# Sus scrofa PFDN6 (Prefoldin subunit 6)

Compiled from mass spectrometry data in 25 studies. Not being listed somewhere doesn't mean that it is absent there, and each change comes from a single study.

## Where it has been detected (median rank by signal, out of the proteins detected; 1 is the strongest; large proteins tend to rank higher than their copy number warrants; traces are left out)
• skeletal muscle: no. 130 of 780 (1 study)
• pancreatic ductal organoids: no. 590 of 8300 (1 study)
• fermented sausage (Sus scrofa with Lactococcus lactis): no. 580 of 1900 (1 study)
• oocytes: no. 610 of 1700 (1 study)
• longissimus dorsi muscle: no. 1100 of 5100 (1 study)
• heart left ventricle: no. 930 of 3500 (1 study)
• right atrium: no. 1200 of 5200 (1 study)
• left ventricle: no. 1100 of 5000 (1 study)
• left atrium: no. 1200 of 5200 (1 study)
• cerebral cortex: no. 1100 of 4600 (1 study)
• right ventricle: no. 1300 of 5000 (1 study)
• endometrium: no. 1300 of 5100 (1 study)
• sperm: no. 760 of 1800 (1 study)
• stomach pylorus: no. 1100 of 3000 (1 study)
• lung: no. 1100 of 2800 (2 studies, 600 to 1600)
• liver: no. 1800 of 5600 (1 study)
• duodenum: no. 1400 of 3500 (1 study)
• jejunum: no. 1500 of 3500 (1 study)
• skeletal muscle: no. 1400 of 3000 (1 study)
• sperm: no. 1100 of 1700 (1 study)
• peripheral blood mononuclear cells: no. 1500 of 2800 (1 study)
• lung: no. 1400 of 2400 (1 study)
• caudate nucleus: no. 2100 of 5100 (1 study)
• heart: no. 1500 of 2400 (1 study)
• airway leukocytes: no. 1500 of 2400 (1 study)
• anterior pituitary cells: no. 2600 of 6400 (1 study)
• pancreas: no. 2700 of 6500 (2 studies, 2300 to 3200)
• lung lower lobe: no. 1900 of 3200 (1 study)
• lung upper lobe: no. 1900 of 2900 (1 study)
• granulosa cells: no. 2600 of 4300 (1 study)

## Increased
• abdominal sepsis with early APRV vs sham laparotomy — blood plasma of female Yorkshire pigs depleted of abundant proteins, 36 h into the experiment — 3.8x (n=4)